A8K6Q8 – Transferrin receptor protein 1, Homo sapiens

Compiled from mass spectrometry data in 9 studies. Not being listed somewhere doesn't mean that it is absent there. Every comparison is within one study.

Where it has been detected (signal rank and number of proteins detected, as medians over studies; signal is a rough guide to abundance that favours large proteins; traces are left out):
T2 cells [rank 250 of 4700 (1 study)]
hTERT-BJ-5ta fibroblasts [rank 220 of 2300 (1 study)]
coronary artery smooth muscle cells [rank 510 of 3800 (1 study)]
colon mucosa [rank 1500 of 3000 (1 study)]

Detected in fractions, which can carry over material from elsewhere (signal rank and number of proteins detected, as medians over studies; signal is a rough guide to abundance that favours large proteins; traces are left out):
monocyte-derived macrophages, cell surface [rank 38 of 890 (1 study)]
HPDE H6c7 cells, culture medium [rank 130 of 510 (1 study)]
A549 cells, early endosomes (Homo sapiens with Influenza A virus) [rank 1200 of 7400 (1 study)]
A549 cells, late endosomes (Homo sapiens with Influenza A virus) [rank 1700 of 7200 (1 study)]

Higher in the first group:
formalin-fixed paraffin-embedded tissue from colorectal cancer patients | primary colorectal cancer tumour vs normal colon tissue | 2.5× (n=16)
colorectal adenocarcinoma tissue of colorectal cancer patients vs colonic mucosa of colorectal cancer patients | colorectal adenocarcinoma vs matched benign colonic mucosa | 2.4× (n=15)

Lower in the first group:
human induced pluripotent stem cells undergoing hepatogenic differentiation | day 12 of hepatogenic differentiation vs day 0 undifferentiated | 2.3× (n=4)
human induced pluripotent stem cells undergoing hepatogenic differentiation | day 12 of HC3X differentiation vs day 0 undifferentiated | 2× (n=4)
human induced pluripotent stem cells undergoing hepatogenic differentiation | day 20 of HC3X differentiation vs day 0 undifferentiated | 1.7× (n=4)
surface proteins of human monocyte-derived macrophages differentiated in culture from CD14+ blood monocytes | interferon gamma (M1 polarisation) vs M-CSF-only control | 2.9× (n=2)